== Vmac (Vimentin-type intermediate filament-associated coiled-coil protein) in Rattus norvegicus ==

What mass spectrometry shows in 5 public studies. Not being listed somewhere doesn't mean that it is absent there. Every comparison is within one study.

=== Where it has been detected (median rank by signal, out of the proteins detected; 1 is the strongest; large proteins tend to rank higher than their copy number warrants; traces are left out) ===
submandibular gland — rank 2300 of 4700 (1 study)
kidney tubules — rank 3100 of 5900 (1 study)
kidney — rank 3700 of 7600 (2 studies, 3200 to 4200)
spinal cord — rank 3900 of 7100 (1 study)